# Chaetomium thermophilum CTHT_0019990, Gamma-butyrobetaine hydroxylase-like protein

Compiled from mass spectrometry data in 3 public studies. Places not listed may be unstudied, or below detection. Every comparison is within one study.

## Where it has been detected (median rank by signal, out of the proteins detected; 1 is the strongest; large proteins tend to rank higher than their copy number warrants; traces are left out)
• mycelium; #250 of 3700 (1 study)
• cultured cells; #540 of 5000 (1 study)

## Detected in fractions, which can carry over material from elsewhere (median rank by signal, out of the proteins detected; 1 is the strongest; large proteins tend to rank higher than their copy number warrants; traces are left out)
• cultured cells, high-molecular-weight SEC fractions; #160 of 3000 (1 study)